Mesocricetus auratus Opa3, Optic atrophy 3 protein isoform X2 [A0A1U7R2W4]

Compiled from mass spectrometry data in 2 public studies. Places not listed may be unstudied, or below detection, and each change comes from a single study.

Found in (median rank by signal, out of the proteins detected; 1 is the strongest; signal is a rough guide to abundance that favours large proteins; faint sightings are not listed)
* inferior colliculus: rank 2500 of 5000 (1 study)
* BHK-21 cells: rank 4300 of 7000 (1 study)

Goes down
* 4 °C cold exposure vs 37 °C — hamster BHK-21 fibroblast cells — 1.3× (n=4)